# yfiT, Putative metal-dependent hydrolase YfiT, Bacillus subtilis [O31562]

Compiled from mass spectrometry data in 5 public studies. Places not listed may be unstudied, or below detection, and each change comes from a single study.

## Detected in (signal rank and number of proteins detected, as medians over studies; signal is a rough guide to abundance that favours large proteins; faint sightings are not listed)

• cultured cells | rank 970 of 1800 (4 studies, 850 to 1100)
• pellicle biofilm | rank 1600 of 2500 (1 study)

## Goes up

• transition phase vs late exponential phase, ymcA deletion [Bacillus subtilis 168 cells grown in LB]: 1.8× (n=4)

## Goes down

• 60 min at 54 °C vs before heat shock, wild type [Bacillus subtilis cultures grown in LB medium at 37 °C]: 3× (n=3)
• ymcA deletion vs wild type, late exponential phase [Bacillus subtilis 168 cells grown in LB]: 1.8× (n=4)